EPS8L3 – Epidermal growth factor receptor kinase substrate 8-like protein 3, Homo sapiens

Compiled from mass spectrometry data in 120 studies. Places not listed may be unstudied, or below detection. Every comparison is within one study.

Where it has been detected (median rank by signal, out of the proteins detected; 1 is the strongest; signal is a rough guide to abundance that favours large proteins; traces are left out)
* 3D intestinal model | no. 170 of 1100 (1 study)
* intestinal epithelial cell monolayers | no. 530 of 5500 (1 study)
* 3D intestinal model (Homo sapiens with Entamoeba histolytica) | no. 260 of 1200 (1 study)
* LS1034 cells | no. 700 of 7900 (1 study)
* colon goblet cells | no. 700 of 6800 (1 study)
* enteroids | no. 720 of 6300 (1 study)
* jejunal enteroids | no. 740 of 6700 (1 study)
* LS180 cells | no. 970 of 11000 (1 study)
* jejunal mucosa | no. 770 of 6400 (1 study)
* small intestine epithelium | no. 310 of 890 (1 study)
* intestinal organoid monolayers (Homo sapiens with microbial community) | no. 880 of 6300 (1 study)
* intestinal organoids | no. 390 of 1200 (2 studies, 180 to 600)
* SW1463 cells | no. 1100 of 8600 (1 study)
* intestine | no. 630 of 2400 (2 studies, 360 to 900)
* ileum | no. 810 of 3500 (1 study)
* jejunal enterocytes | no. 1100 of 6200 (1 study)
* NUGC-4 cells | no. 730 of 2300 (1 study)
* colorectal cancer organoids | no. 1200 of 6200 (3 studies, 810 to 2500)
* ileal surface epithelium | no. 510 of 1100 (1 study)
* LS174T cells | no. 1200 of 4700 (2 studies, 940 to 1500)
* colorectal adenoma | no. 1300 of 5200 (2 studies, 1200 to 1400)
* transplanted colon organoids | no. 1200 of 4700 (1 study)
* VL-17A cells | no. 1400 of 6100 (1 study)
* AsPC-1 cells | no. 1200 of 4000 (3 studies, 500 to 1300)
* colon organoids | no. 1100 of 3300 (3 studies, 1100 to 1600)
* metastatic pancreatic ductal adenocarcinoma tumor | no. 1600 of 7000 (1 study)
* esophagus | no. 1400 of 4600 (2 studies, 950 to 1900)
* duodenum | no. 830 of 1500 (1 study)
* NUGC cells | no. 1000 of 2200 (1 study)
* HT-29 cells | no. 1900 of 8000 (4 studies, 1800 to 2600)
* SW620 cells | no. 1800 of 6500 (5 studies, 480 to 2000)
* choroid plexus organoids | no. 1800 of 6300 (1 study)
* liver metastasis | no. 2000 of 7000 (1 study)
* Huh1 cells | no. 1800 of 5900 (2 studies, 1600 to 2100)
* colon mucosa | no. 1600 of 4200 (3 studies, 1400 to 2600)
* GP2d cells | no. 1900 of 6200 (1 study)
* Huh7 cells (Homo sapiens with MERS coronavirus) | no. 2000 of 6900 (1 study)
* MKN45 cells | no. 1200 of 2400 (1 study)
* terminal ileum | no. 960 of 1500 (1 study)
* HPAF-II cells | no. 1500 of 3800 (2 studies, 1300 to 1800)
* colon | no. 1800 of 4400 (6 studies, 1000 to 2600)
* HCCLM3 cells | no. 2200 of 5800 (1 study)
* Caco-2 cells | no. 2200 of 6000 (2 studies, 1400 to 3100)
* MKN cells | no. 1400 of 2200 (1 study)
* Huh7 cells | no. 2600 of 7800 (6 studies, 1900 to 3700)
* DLD-1 cells | no. 2200 of 5200 (4 studies, 1600 to 2600)
* gastric cancer cell lines | no. 2700 of 7500 (1 study)
* colorectal tumor | no. 2100 of 4000 (5 studies, 1400 to 2500)
* OE19 cells | no. 1900 of 3200 (1 study)
* induced hepatocytes | no. 2500 of 5900 (1 study)
* bile duct | no. 2300 of 4600 (1 study)
* rectal cancer | no. 2100 of 4000 (1 study)
* SW480 cells | no. 3200 of 8200 (4 studies, 2500 to 3900)
* Huh7 cells (Homo sapiens with SARS coronavirus) | no. 2900 of 6500 (1 study)
* pancreatic tumor epithelium | no. 2100 of 3200 (1 study)
* MIA PaCa-2 cells | no. 3400 of 8600 (1 study)
* Capan-2 cells | no. 2600 of 4900 (1 study)
* AGS cells | no. 2800 of 5200 (2 studies, 2400 to 3100)
* patient-derived tumoroids | no. 3100 of 6600 (1 study)
* Caco-2 cells (Homo sapiens with Severe acute respiratory syndrome coronavirus 2) | no. 2800 of 5100 (2 studies, 2300 to 3300)
* HepAD38 cells | no. 2600 of 4400 (1 study)
* pancreatic stroma | no. 3000 of 5300 (1 study)
* cancer cell lines | no. 3500 of 6600 (1 study)
* KM12 cells | no. 3500 of 6700 (1 study)
* Calu-3 cells (Homo sapiens with Severe acute respiratory syndrome coronavirus 2) | no. 3900 of 7400 (3 studies, 2700 to 5000)
* HepG2 cells | no. 4100 of 8000 (10 studies, middle half 3000 to 4500)
* pancreatic tumor | no. 4300 of 8200 (2 studies, 3700 to 4900)
* SK-MEL-28 cells | no. 5000 of 11000 (1 study)
* A549-hACE2 cells | no. 4000 of 6700 (1 study)
* A549 cells (Homo sapiens with Simian adenovirus Y25 with Severe acute respiratory syndrome coronavirus 2) | no. 4000 of 6400 (1 study)
* A549-hACE2 cells (Homo sapiens with Severe acute respiratory syndrome coronavirus 2) | no. 4100 of 6700 (1 study)
* A549-ACE2 cells (Homo sapiens with Severe acute respiratory syndrome coronavirus 2) | no. 4000 of 6300 (1 study)
* A549-ACE2 cells | no. 4100 of 6300 (1 study)
* A549 cells | no. 4400 of 7000 (4 studies, 4000 to 5100)
* MDA-MB-468 cells | no. 5500 of 11000 (1 study)
* HCT116 cells | no. 5600 of 11000 (1 study)
* H441 cells | no. 4700 of 7600 (1 study)
* HEK293 cells | no. 6400 of 11000 (1 study)
* 1321N1 cells | no. 7300 of 11000 (1 study)

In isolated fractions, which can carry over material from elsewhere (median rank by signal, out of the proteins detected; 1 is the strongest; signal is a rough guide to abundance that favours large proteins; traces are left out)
* amniotic fluid, extracellular vesicles | no. 240 of 3400 (3 studies, 64 to 1300)
* LS1034 cells, culture medium | no. 740 of 5700 (1 study)

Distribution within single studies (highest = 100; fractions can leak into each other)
* large intestine cancer cell lines 100, stomach cancer cell lines 90, liver cancer cell lines 36, pancreas cancer cell lines 26, down to soft tissue cancer cell lines 7
* HT-29 cells 100, induced pluripotent stem cells 9, RKO cells 7
* NUGC cells 100, MKN cells 50
* HuH-1 cells 100, Huh7 cells 42, PLC/PRF/5 cells 28, Hep3B cells 24, down to HLE cells 2
* AsPC-1 cells 100, PANC-1 cells 1
* HuH-1 cells 100, Huh7 cells 41, PLC/PRF/5 cells 27, Hep3B cells 24, down to HLE cells 2
* fractions of DiFi cells: extracellular vesicles 100, heavy extracellular vesicles 6

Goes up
* human A549 cells | influenza A virus infection (18 h) vs mock | 1.7× (n=3)
* human Calu-3 cells | SARS-CoV-2 infection (24 h) vs mock | 1.4× (n=3)
* goblet cells of human colon organoids grown in vitro vs stem cells of human colon organoids grown in vitro | goblet cells vs stem cells | 1.5× (n=3)
* microdissected parenchymal regions of pancreas from pancreatic ductal adenocarcinoma patients | neoplastic parenchyma vs histologically healthy acinar parenchyma | 11× (n=9)
* human HCC827 lung adenocarcinoma cells | gefitinib-resistant HCC827/GR vs parental HCC827 | quantified only in GR resistant (n=3)
* induced hepatocytes differentiated from human iPSCs in culture vs human induced pluripotent stem cells | induced hepatocytes vs iPSCs, both control | quantified only in iHep control (n=5)
* human jejunal enteroids derived from adult stem cells | basal-out suspension culture vs Matrigel culture, both in differentiation medium for 6 days | 2.6× (n=4)
* human jejunal enteroids derived from adult stem cells | apical-out suspension culture vs Matrigel culture, both in differentiation medium for 6 days | 1.8× (n=4)
* laser-microdissected cells from formalin-fixed prostate tissue of a patient with signet ring cell carcinoma | signet ring carcinoma cells vs non-cancerous epithelial cells | quantified only in signet ring cells (n=3)
* human SW620 colorectal adenocarcinoma cells vs human SW480 colorectal adenocarcinoma cells | SW620 vs SW480 cells | 1.9× (n=3)

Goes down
* extracellular vesicles isolated from human amniotic fluid | term vs second trimester gestation | 3.3× (n=6)
* intestinal biopsies (ileum or colon) from newly diagnosed, treatment-naive patients and healthy controls | Crohn's disease vs healthy control | 1.5× (n=67)
* fresh-frozen tumour tissue from patients with liver or bile duct cancers | hepatocellular carcinoma vs intrahepatic cholangiocarcinoma on normal liver | 2.9× (n=6)
* human NCI-H1944 lung adenocarcinoma cells | IFN-γ (48 h) vs no IFN-γ, both with negative control siRNA | 1.5× (n=3)
* human NCI-H1944 lung adenocarcinoma cells | IFN-γ (48 h) vs no IFN-γ, both with PTP4A1 siRNA | 1.5× (n=3)
* human SW620 colorectal adenocarcinoma cells | Pladienolide B (1.5 nM, 48 h) vs untreated | 1.3× (n=3)

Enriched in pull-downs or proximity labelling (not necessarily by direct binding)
* anti-FLAG pull-downs from human DU145 cells | SpCas9-Flag pull-down vs negative control pull-down | quantified only in SpCas9-Flag (n=3)

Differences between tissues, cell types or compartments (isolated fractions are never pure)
* conditioned medium of human DiFi colorectal cancer cells | exomeres vs extracellular vesicle pellet, 2D culture | quantified only in EV pellet 2D (n=3)
* conditioned medium of human DiFi colorectal cancer cells | supermeres vs extracellular vesicle pellet, 2D culture | quantified only in EV pellet 2D (n=3)
* conditioned medium of human DiFi colorectal cancer cells grown in a 3D hollow-fiber bioreactor | heavy EVs vs small EVs | 6.7× lower (n=4)
* conditioned medium of human DiFi colorectal cancer cells grown in a 3D hollow-fiber bioreactor | non-vesicular fraction vs small EVs | quantified only in Small EVs (n=4)
* Homo sapiens | HepG2 cells vs PH5CH hepatocytes | quantified only in HepG2 (n=3)
* Homo sapiens | HT-29 cells vs iPSCs | 11× higher (n=3)
* Homo sapiens | ductal organoids vs exocrine tissue | quantified only in Ductal organoids (n=2)
* Homo sapiens | tumor cell compartment vs stroma compartment, primary tumor | 6.2× higher (n=12)
* human SW620 colorectal cancer cells | small extracellular vesicles vs cell lysate | 5.2× higher (n=3)
* human SW620 colorectal cancer cells | large extracellular vesicles vs cell lysate | 6.6× higher (n=3)

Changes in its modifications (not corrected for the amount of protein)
* S17 phosphorylation (Q8TE67): human DLD-1 cells | 10% serum (10 min) vs untreated | 6.3× lower (n=4)
* S201 phosphorylation (Q8TE67): human DLD-1 cells | 10% serum (10 min) vs untreated | 2.3× lower (n=4)
* S201 phosphorylation (Q8TE67): orthotopic xenograft tumours of human HPAF-II pancreatic cancer cells in NSG mice | ETC-159 (56 h) vs vehicle | 2.4× higher (n=5)
* S205 phosphorylation (Q8TE67): human SW-480 colorectal adenocarcinoma cells | LB-100 (4 µM, 12 h) vs untreated | 1.5× higher (n=4)
* S205 phosphorylation (Q8TE67): orthotopic xenograft tumours of human HPAF-II pancreatic cancer cells in NSG mice | ETC-159 (56 h) vs vehicle | 2.2× higher (n=5)
* S230 phosphorylation (Q8TE67): human DLD-1 cells | 10% serum (10 min) vs untreated | 70× higher (n=4)
* S231 phosphorylation (Q8TE67): human H1944 lung adenocarcinoma cells grown after hormone deprivation | hydrocortisone (2.75 µM, 48 h) vs vehicle | 3× lower (n=3)
* S420 phosphorylation (Q8TE67): human DLD-1 cells | 10% serum (10 min) vs untreated | 110× higher (n=4)
* S420 phosphorylation (Q8TE67): human HepG2 cells | 10% serum (10 min) vs untreated | 4.5× higher (n=4)
* S441 phosphorylation (Q8TE67): human SW-480 colorectal adenocarcinoma cells | LB-100 (4 µM, 12 h) vs untreated | 1.7× higher (n=4)
* T511 phosphorylation (Q8TE67): human DLD-1 cells | 10% serum (10 min) vs untreated | 5.1× lower (n=4)
* T511 phosphorylation (Q8TE67): human SW837 colorectal cancer cells | MRTX1257 (72 h) vs DMSO | 1.6× higher (n=4)